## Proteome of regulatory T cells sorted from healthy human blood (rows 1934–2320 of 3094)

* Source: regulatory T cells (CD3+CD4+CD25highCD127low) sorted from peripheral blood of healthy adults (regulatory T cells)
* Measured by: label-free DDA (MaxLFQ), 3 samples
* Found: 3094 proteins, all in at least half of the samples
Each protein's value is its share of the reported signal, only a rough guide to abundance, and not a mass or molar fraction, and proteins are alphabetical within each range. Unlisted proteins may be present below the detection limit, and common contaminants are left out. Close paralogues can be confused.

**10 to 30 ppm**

| gene | name |
| --- | --- |
| AASDHPPT | L-aminoadipate-semialdehyde dehydrogenase-phosphopantetheinyl transferase |
| ABCF3 | ATP-binding cassette sub-family F member 3 |
| ABRAXAS2 | BRISC complex subunit Abraxas 2 |
| ABT1 | Activator of basal transcription 1 |
| ACAA1 | 3-ketoacyl-CoA thiolase, peroxisomal |
| ACAD9 | Complex I assembly factor ACAD9, mitochondrial |
| ACAP2 | Arf-GAP with coiled-coil, ANK repeat and PH domain-containing protein 2 |
| ACSS1 | Acetyl-coenzyme A synthetase 2-like, mitochondrial |
| ACYP1 | Acylphosphatase-1 |
| ADAM10 | Disintegrin and metalloproteinase domain-containing protein 10 |
| ADPGK | ADP-dependent glucokinase |
| AGAP2 | Arf-GAP with GTPase, ANK repeat and PH domain-containing protein 2 |
| AHCTF1 | Protein ELYS |
| AKAP8 | A-kinase anchor protein 8 |
| ALDH18A1 | Delta-1-pyrroline-5-carboxylate synthase |
| ALKBH5 | RNA demethylase ALKBH5 |
| AMPD2 | AMP deaminase 2 |
| AP1G2 | AP-1 complex subunit gamma-like 2 |
| AP1S2 | AP-1 complex subunit sigma-2 |
| AP3M1 | AP-3 complex subunit mu-1 |
| APOBEC3C | DNA dC->dU-editing enzyme APOBEC-3C |
| APOBR | Apolipoprotein B receptor |
| APOOL | MICOS complex subunit MIC27 |
| ARAP1 | Arf-GAP with Rho-GAP domain, ANK repeat and PH domain-containing protein 1 |
| ARFGEF1 | Brefeldin A-inhibited guanine nucleotide-exchange protein 1 |
| ARHGEF7 | Rho guanine nucleotide exchange factor 7 |
| ARMC1 | Armadillo repeat-containing protein 1 |
| ARRB1 | Beta-arrestin-1 |
| ARRB2 | Beta-arrestin-2 |
| ARSA | Arylsulfatase A |
| ASH2L | Set1/Ash2 histone methyltransferase complex subunit ASH2 |
| ATG3 | Ubiquitin-like-conjugating enzyme ATG3 |
| ATP5MK | ATP synthase F(0) complex subunit k, mitochondrial |
| ATP6V1D | V-type proton ATPase subunit D |
| ATXN10 | Ataxin-10 |
| BABAM1 | BRISC and BRCA1-A complex member 1 |
| BABAM2 | BRISC and BRCA1-A complex member 2 |
| BCCIP | BRCA2 and CDKN1A-interacting protein |
| BCKDHA | 2-oxoisovalerate dehydrogenase subunit alpha, mitochondrial |
| BCL2 | Apoptosis regulator Bcl-2 |
| BCL2L13 | Bcl-2-like protein 13 |
| BDH2 | Dehydrogenase/reductase SDR family member 6 |
| BMS1 | Ribosome biogenesis protein BMS1 homolog |
| BOD1L1 | Biorientation of chromosomes in cell division protein 1-like 1 |
| BRD2 | Bromodomain-containing protein 2 |
| BRD4 | Bromodomain-containing protein 4 |
| CARD11 | Caspase recruitment domain-containing protein 11 |
| CARD8 | Caspase recruitment domain-containing protein 8 |
| CARM1 | Histone-arginine methyltransferase CARM1 |
| CASP8 | Caspase-8 |
| CCDC22 | Coiled-coil domain-containing protein 22 |
| CCDC88B | Coiled-coil domain-containing protein 88B |
| CCNK | Cyclin-K |
| CDC40 | Pre-mRNA-processing factor 17 |
| CENPV | Centromere protein V |
| CETN2 | Centrin-2 |
| CFDP1 | Craniofacial development protein 1 |
| CHMP2B | Charged multivesicular body protein 2b |
| CHMP5 | Charged multivesicular body protein 5 |
| COA6 | Cytochrome c oxidase assembly factor 6 homolog |
| COPS8 | COP9 signalosome complex subunit 8 |
| COQ8A | Atypical kinase COQ8A, mitochondrial |
| CRNKL1 | Crooked neck-like protein 1 |
| CRTC2 | CREB-regulated transcription coactivator 2 |
| CRYBG1 | Beta/gamma crystallin domain-containing protein 1 |
| CTR9 | RNA polymerase-associated protein CTR9 homolog |
| CTSB | Cathepsin B |
| CTSZ | Cathepsin Z |
| CUL5 | Cullin-5 |
| CUTA | Protein CutA |
| CWC27 | Spliceosome-associated protein CWC27 homolog |
| DCP1A | mRNA-decapping enzyme 1A |
| DCTN4 | Dynactin subunit 4 |
| DCTPP1 | dCTP pyrophosphatase 1 |
| DDX41 | Probable ATP-dependent RNA helicase DDX41 |
| DDX54 | ATP-dependent RNA helicase DDX54 |
| DDX60 | Probable ATP-dependent RNA helicase DDX60 |
| DENND2D | DENN domain-containing protein 2D |
| DERL1 | Derlin-1 |
| DGUOK | Deoxyguanosine kinase, mitochondrial |
| DIABLO | Diablo IAP-binding mitochondrial protein |
| DNAJC7 | DnaJ homolog subfamily C member 7 |
| DNMT1 | DNA (cytosine-5)-methyltransferase 1 |
| DNTTIP2 | Deoxynucleotidyltransferase terminal-interacting protein 2 |
| DPF2 | Zinc finger protein ubi-d4 |
| DPYD | Dihydropyrimidine dehydrogenase [NADP(+)] |
| DRG2 | Developmentally-regulated GTP-binding protein 2 |
| ECPAS | Proteasome adapter and scaffold protein ECM29 |
| EEF1E1 | Eukaryotic translation elongation factor 1 epsilon-1 |
| EEFSEC | Selenocysteine-specific elongation factor |
| EIF2B4 | Translation initiation factor eIF2B subunit delta |
| EIF4E | Eukaryotic translation initiation factor 4E |
| ELAC2 | Zinc phosphodiesterase ELAC protein 2 |
| ELMO2 | Engulfment and cell motility protein 2 |
| ENOPH1 | Enolase-phosphatase E1 |
| EP400 | E1A-binding protein p400 |
| ERBIN | Erbin |
| ERGIC1 | Endoplasmic reticulum-Golgi intermediate compartment protein 1 |
| EXOSC10 | Exosome complex component 10 |
| EXOSC3 | Exosome complex component RRP40 |
| EXOSC6 | Exosome complex component MTR3 |
| FAHD1 | Oxaloacetate tautomerase FAHD1, mitochondrial |
| FAM114A2 | Protein FAM114A2 |
| FAM50A/FAM50B | Protein FAM50A |
| FBXO7 | F-box only protein 7 |
| FDXR | NADPH:adrenodoxin oxidoreductase, mitochondrial |
| FECH | Ferrochelatase, mitochondrial |
| FGFR1OP2 | FGFR1 oncogene partner 2 |
| FLAD1 | FAD synthase |
| FN1 | Fibronectin |
| FNTA | Protein farnesyltransferase/geranylgeranyltransferase type-1 subunit alpha |
| FOXO1 | Forkhead box protein O1 |
| FTH1 | Ferritin heavy chain |
| FTO | Alpha-ketoglutarate-dependent dioxygenase FTO |
| FXR1 | RNA-binding protein FXR1 |
| GBE1 | 1,4-alpha-glucan-branching enzyme |
| GFM1 | Elongation factor G, mitochondrial |
| GGACT | Gamma-glutamylaminecyclotransferase |
| GLTP | Glycolipid transfer protein |
| GMEB1 | Glucocorticoid modulatory element-binding protein 1 |
| GNG2 | Guanine nucleotide-binding protein G(I)/G(S)/G(O) subunit gamma-2 |
| GNG5 | Guanine nucleotide-binding protein G(I)/G(S)/G(O) subunit gamma-5 |
| GOLGB1 | Golgin subfamily B member 1 |
| GOLPH3 | Golgi phosphoprotein 3 |
| GPKOW | G-patch domain and KOW motifs-containing protein |
| GPSM3 | G-protein-signaling modulator 3 |
| GRPEL1 | GrpE protein homolog 1, mitochondrial |
| GSTM3 | Glutathione S-transferase Mu 3 |
| GTF2F1 | General transcription factor IIF subunit 1 |
| GTF2F2 | General transcription factor IIF subunit 2 |
| GTPBP1 | GTP-binding protein 1 |
| GTPBP4 | GTP-binding protein 4 |
| GUK1 | Guanylate kinase |
| GYS1 | Glycogen [starch] synthase, muscle |
| H1-1 | Histone H1.1 |
| HGH1 | Protein HGH1 homolog |
| HOOK3 | Protein Hook homolog 3 |
| HPF1 | Histone PARylation factor 1 |
| HSD17B11 | Estradiol 17-beta-dehydrogenase 11 |
| HSD17B4 | Peroxisomal multifunctional enzyme type 2 |
| IBA57 | Iron-sulfur cluster assembly factor IBA57, mitochondrial |
| IGBP1 | Immunoglobulin-binding protein 1 |
| IKBKB | Inhibitor of nuclear factor kappa-B kinase subunit beta |
| IKZF3 | Zinc finger protein Aiolos |
| ILKAP | Integrin-linked kinase-associated serine/threonine phosphatase 2C |
| INPP4A | Inositol polyphosphate-4-phosphatase type I A |
| IRF2BP2 | Interferon regulatory factor 2-binding protein 2 |
| ISOC2 | Isochorismatase domain-containing protein 2 |
| IWS1 | Protein IWS1 homolog |
| JAGN1 | Protein jagunal homolog 1 |
| JAK1 | Tyrosine-protein kinase JAK1 |
| KAT7 | Histone acetyltransferase KAT7 |
| KDM3B | Lysine-specific demethylase 3B |
| KLC1 | Kinesin light chain 1 |
| KPNA3 | Importin subunit alpha-4 |
| KPNA4 | Importin subunit alpha-3 |
| KRI1 | Protein KRI1 homolog |
| LAMP1 | Lysosome-associated membrane glycoprotein 1 |
| LANCL1 | Glutathione S-transferase LANCL1 |
| LAS1L | Ribosomal biogenesis protein LAS1L |
| LBH | Protein LBH |
| LLPH | Protein LLP homolog |
| LMF2 | Lipase maturation factor 2 |
| LRRC40 | Leucine-rich repeat-containing protein 40 |
| LSM1 | U6 snRNA-associated Sm-like protein LSm1 |
| LYAR | Cell growth-regulating nucleolar protein |
| LYPLAL1 | Lysophospholipase-like protein 1 |
| M6PR | Cation-dependent mannose-6-phosphate receptor |
| MAD1L1 | Mitotic spindle assembly checkpoint protein MAD1 |
| MAP1S | Microtubule-associated protein 1S |
| MAP4K2 | Mitogen-activated protein kinase kinase kinase kinase 2 |
| MAPK13 | Mitogen-activated protein kinase 13 |
| MARCKSL1 | MARCKS-related protein |
| MARK2 | Serine/threonine-protein kinase MARK2 |
| MBD1 | Methyl-CpG-binding domain protein 1 |
| MCCC1 | Methylcrotonoyl-CoA carboxylase subunit alpha, mitochondrial |
| MCCC2 | Methylcrotonoyl-CoA carboxylase beta chain, mitochondrial |
| MCM5 | DNA replication licensing factor MCM5 |
| MCM6 | DNA replication licensing factor MCM6 |
| MCRIP1 | Mapk-regulated corepressor-interacting protein 1 |
| MDC1 | Mediator of DNA damage checkpoint protein 1 |
| MEN1 | Menin |
| MESD | LRP chaperone MESD |
| METTL3 | N(6)-adenosine-methyltransferase catalytic subunit METTL3 |
| MFF | Mitochondrial fission factor |
| MGST3 | Glutathione S-transferase 3, mitochondrial |
| MIOS | GATOR2 complex protein MIOS |
| MIX23 | Protein MIX23 |
| MMS19 | MMS19 nucleotide excision repair protein homolog |
| MPDU1 | Mannose-P-dolichol utilization defect 1 protein |
| MPV17 | Mitochondrial inner membrane protein Mpv17 |
| MRPL3 | Large ribosomal subunit protein uL3m |
| MRPL4 | Large ribosomal subunit protein uL4m |
| MRPL46 | Large ribosomal subunit protein mL46 |
| MTA1 | Metastasis-associated protein MTA1 |
| MTMR1 | Phosphatidylinositol-3-phosphate phosphatase MTMR1 |
| MX1 | Interferon-induced GTP-binding protein Mx1 |
| MYADM | Myeloid-associated differentiation marker |
| MYD88 | Myeloid differentiation primary response protein MyD88 |
| NAA50 | N-alpha-acetyltransferase 50 |
| NAF1 | H/ACA ribonucleoprotein complex non-core subunit NAF1 |
| NAXD | ATP-dependent (S)-NAD(P)H-hydrate dehydratase |
| NCBP3 | Nuclear cap-binding protein subunit 3 |
| NCOA5 | Nuclear receptor coactivator 5 |
| NDUFA11 | NADH dehydrogenase [ubiquinone] 1 alpha subcomplex subunit 11 |
| NDUFA7 | NADH dehydrogenase [ubiquinone] 1 alpha subcomplex subunit 7 |
| NDUFAF2 | NADH dehydrogenase [ubiquinone] 1 alpha subcomplex assembly factor 2 |
| NDUFB3 | NADH dehydrogenase [ubiquinone] 1 beta subcomplex subunit 3 |
| NDUFB7 | NADH dehydrogenase [ubiquinone] 1 beta subcomplex subunit 7 |
| NDUFS5 | NADH dehydrogenase [ubiquinone] iron-sulfur protein 5 |
| NEK7 | Serine/threonine-protein kinase Nek7 |
| NELFB | Negative elongation factor B |
| NELFCD | Negative elongation factor C/D |
| NFYA | Nuclear transcription factor Y subunit alpha |
| NIPBL | Nipped-B-like protein |
| NIPSNAP3A | Protein NipSnap homolog 3A |
| NIT1 | Deaminated glutathione amidase |
| NOC2L | Nucleolar complex protein 2 homolog |
| NOC4L | Nucleolar complex protein 4 homolog |
| NOL9 | Polynucleotide 5'-hydroxyl-kinase NOL9 |
| NOMO1/NOMO3/NOMO2 | BOS complex subunit NOMO1 |
| NOP9 | Nucleolar protein 9 |
| NRF1 | Nuclear respiratory factor 1 |
| NSD3 | Histone-lysine N-methyltransferase NSD3 |
| NUDCD1 | NudC domain-containing protein 1 |
| NUDT19 | Acyl-coenzyme A diphosphatase NUDT19 |
| NUP43 | Nucleoporin Nup43 |
| NUP62 | Nuclear pore glycoprotein p62 |
| OCIAD1 | OCIA domain-containing protein 1 |
| OGFOD1 | Prolyl 3-hydroxylase OGFOD1 |
| PAF1 | RNA polymerase II-associated factor 1 homolog |
| PANK4 | 4'-phosphopantetheine phosphatase |
| PARP4 | Protein mono-ADP-ribosyltransferase PARP4 |
| PBRM1 | Protein polybromo-1 |
| PDK1 | [Pyruvate dehydrogenase (acetyl-transferring)] kinase isozyme 1, mitochondrial |
| PDK3 | [Pyruvate dehydrogenase (acetyl-transferring)] kinase isozyme 3, mitochondrial |
| PEF1 | Peflin |
| PES1 | Pescadillo homolog |
| PFDN6 | Prefoldin subunit 6 |
| PHF3 | PHD finger protein 3 |
| PHF5A | PHD finger-like domain-containing protein 5A |
| PHIP | PH-interacting protein |
| PIK3C3 | Phosphatidylinositol 3-kinase catalytic subunit type 3 |
| PIK3R4 | Phosphoinositide 3-kinase regulatory subunit 4 |
| PITPNA | Phosphatidylinositol transfer protein alpha isoform |
| PLCB2 | 1-phosphatidylinositol 4,5-bisphosphate phosphodiesterase beta-2 |
| PLEKHA2 | Pleckstrin homology domain-containing family A member 2 |
| PNKP | Bifunctional polynucleotide phosphatase/kinase |
| PNPT1 | Polyribonucleotide nucleotidyltransferase 1, mitochondrial |
| POLR1A | DNA-directed RNA polymerase I subunit RPA1 |
| POLR1C | DNA-directed RNA polymerases I and III subunit RPAC1 |
| POLR2H | DNA-directed RNA polymerases I, II, and III subunit RPABC3 |
| POM121C | Nuclear envelope pore membrane protein POM 121C |
| POR | NADPH--cytochrome P450 reductase |
| PPAT | Amidophosphoribosyltransferase |
| PPCS | Phosphopantothenate--cysteine ligase |
| PPIE | Peptidyl-prolyl cis-trans isomerase E |
| PPME1 | Protein phosphatase methylesterase 1 |
| PPP1R21 | Protein phosphatase 1 regulatory subunit 21 |
| PPP4C | Serine/threonine-protein phosphatase 4 catalytic subunit |
| PPP4R2 | Serine/threonine-protein phosphatase 4 regulatory subunit 2 |
| PPP4R3A | Serine/threonine-protein phosphatase 4 regulatory subunit 3A |
| PPP5C | Serine/threonine-protein phosphatase 5 |
| PRCP | Lysosomal Pro-X carboxypeptidase |
| PRKAA1 | 5'-AMP-activated protein kinase catalytic subunit alpha-1 |
| PRKCA | Protein kinase C alpha type |
| PRKCQ | Protein kinase C theta type |
| PRP4K | Serine/threonine-protein kinase PRP4 homolog |
| PRPSAP1 | Phosphoribosyl pyrophosphate synthase-associated protein 1 |
| PRRC2A | Protein PRRC2A |
| PTCD3 | Small ribosomal subunit protein mS39 |
| PTRHD1 | Putative peptidyl-tRNA hydrolase PTRHD1 |
| PURB | Transcriptional regulator protein Pur-beta |
| PWP2 | Periodic tryptophan protein 2 homolog |
| QRICH1 | Transcriptional regulator QRICH1 |
| QTRT1 | Queuine tRNA-ribosyltransferase catalytic subunit 1 |
| RAB18 | Ras-related protein Rab-18 |
| RAB22A | Ras-related protein Rab-22A |
| RASSF5 | Ras association domain-containing protein 5 |
| RBBP9 | Serine hydrolase RBBP9 |
| RBM38/RBM24 | RNA-binding protein 38 |
| RBM42 | RNA-binding protein 42 |
| REPS1 | RalBP1-associated Eps domain-containing protein 1 |
| RFC1 | Replication factor C subunit 1 |
| RFX1 | MHC class II regulatory factor RFX1 |
| RIC8A | Chaperone Ric-8A |
| RIN3 | Ras and Rab interactor 3 |
| RING1 | E3 ubiquitin-protein ligase RING1 |
| RNASEH2B | Ribonuclease H2 subunit B |
| RNF31 | E3 ubiquitin-protein ligase RNF31 |
| RNF40 | E3 ubiquitin-protein ligase BRE1B |
| RPF2 | Ribosome production factor 2 homolog |
| RPS27L | Ribosomal protein eS27-like |
| RPS6KA1 | Ribosomal protein S6 kinase alpha-1 |
| RRP12 | RRP12-like protein |
| RUNX1 | Runt-related transcription factor 1 |
| RUNX3 | Runt-related transcription factor 3 |
| SAMD9L | Sterile alpha motif domain-containing protein 9-like |
| SARS2 | Serine--tRNA ligase, mitochondrial |
| SCO1 | Protein SCO1 homolog, mitochondrial |
| SCYL1 | N-terminal kinase-like protein |
| SEC24B | Protein transport protein Sec24B |
| SEC61A1 | Protein transport protein Sec61 subunit alpha isoform 1 |
| SELENOF | Selenoprotein F |
| SELPLG | P-selectin glycoprotein ligand 1 |
| SEPHS2 | Selenide, water dikinase 2 |
| SEPTIN11 | Septin-11 |
| SERPINB8 | Serpin B8 |
| SGTB | Small glutamine-rich tetratricopeptide repeat-containing protein beta |
| SHC1 | SHC-transforming protein 1 |
| SKIC3 | Superkiller complex protein 3 |
| SLC25A1 | Tricarboxylate transport protein, mitochondrial |
| SLC35A4 | SLC35A4 upstream open reading frame protein |
| SMPD4 | Sphingomyelin phosphodiesterase 4 |
| SNAP29 | Synaptosomal-associated protein 29 |
| SPAG7 | Sperm-associated antigen 7 |
| SRP19 | Signal recognition particle 19 kDa protein |
| STAG1 | Cohesin subunit SA-1 |
| STK39 | STE20/SPS1-related proline-alanine-rich protein kinase |
| STT3B | Dolichyl-diphosphooligosaccharide--protein glycosyltransferase subunit STT3B |
| STX4 | Syntaxin-4 |
| STXBP3 | Syntaxin-binding protein 3 |
| SUGP1 | SURP and G-patch domain-containing protein 1 |
| SYNE3 | Nesprin-3 |
| SZRD1 | SUZ RNA-binding domain-containing |
| TBC1D15 | TBC1 domain family member 15 |
| TBCD | Tubulin-specific chaperone D |
| TECPR1 | Tectonin beta-propeller repeat-containing protein 1 |
| TEX10 | Testis-expressed protein 10 |
| TFCP2 | Alpha-globin transcription factor CP2 |
| TFG | Protein TFG |
| TFRC | Transferrin receptor protein 1 |
| THEM4 | Acyl-coenzyme A thioesterase THEM4 |
| THEMIS | Protein THEMIS |
| THEMIS2 | Protein THEMIS2 |
| THOC2 | THO complex subunit 2 |
| THOC5 | THO complex subunit 5 |
| TIMM8A | Mitochondrial import inner membrane translocase subunit Tim8 A |
| TIPRL | TIP41-like protein |
| TMED2 | Transmembrane emp24 domain-containing protein 2 |
| TMEM209 | Transmembrane protein 209 |
| TMEM33 | Transmembrane protein 33 |
| TPRKB | EKC/KEOPS complex subunit TPRKB |
| TRAPPC10 | Trafficking protein particle complex subunit 10 |
| TRIM21 | E3 ubiquitin-protein ligase TRIM21 |
| TRIM22 | E3 ubiquitin-protein ligase TRIM22 |
| TRMT112 | Multifunctional methyltransferase subunit TRM112-like protein |
| TTC1 | Tetratricopeptide repeat protein 1 |
| TUBGCP2 | Gamma-tubulin complex component 2 |
| UBA5 | Ubiquitin-like modifier-activating enzyme 5 |
| UBA7 | Ubiquitin-like modifier-activating enzyme 7 |
| UBASH3A | Ubiquitin-associated and SH3 domain-containing protein A |
| UBE2O | (E3-independent) E2 ubiquitin-conjugating enzyme |
| UBQLN2 | Ubiquilin-2 |
| UBQLN4 | Ubiquilin-4 |
| UBXN6 | UBX domain-containing protein 6 |
| UBXN7 | UBX domain-containing protein 7 |
| UIMC1 | BRCA1-A complex subunit RAP80 |
| UPF2 | Regulator of nonsense transcripts 2 |
| UQCR10 | Cytochrome b-c1 complex subunit 9 |
| UQCRQ | Cytochrome b-c1 complex subunit 8 |
| USF2 | Upstream stimulatory factor 2 |
| USP10 | Ubiquitin carboxyl-terminal hydrolase 10 |
| USP47 | Ubiquitin carboxyl-terminal hydrolase 47 |
| USP48 | Ubiquitin carboxyl-terminal hydrolase 48 |
| VCPIP1 | Deubiquitinating protein VCPIP1 |
| VEZF1 | Vascular endothelial zinc finger 1 |
| VPS11 | Vacuolar protein sorting-associated protein 11 homolog |
| VPS16 | Vacuolar protein sorting-associated protein 16 homolog |
| VPS26A | Vacuolar protein sorting-associated protein 26A |
| WASHC2A/WASHC2C | WASH complex subunit 2A |
| WDR12 | Ribosome biogenesis protein WDR12 |
| WDR18 | WD repeat-containing protein 18 |
| WDR36 | WD repeat-containing protein 36 |
| WDR81 | WD repeat-containing protein 81 |
| WIPI2 | WD repeat domain phosphoinositide-interacting protein 2 |
| XPC | DNA repair protein complementing XP-C cells |
| XPOT | Exportin-T |
| YARS2 | Tyrosine--tRNA ligase, mitochondrial |
| YKT6 | Synaptobrevin homolog YKT6 |
| YTHDC1 | YTH domain-containing protein 1 |
| ZC3H14 | Zinc finger CCCH domain-containing protein 14 |
| ZCCHC8 | Zinc finger CCHC domain-containing protein 8 |
| ZFR | Zinc finger RNA-binding protein |
| ZNF384 | Zinc finger protein 384 |
| ZNF830 | Zinc finger protein 830 |
| ZRANB2 | Zinc finger Ran-binding domain-containing protein 2 |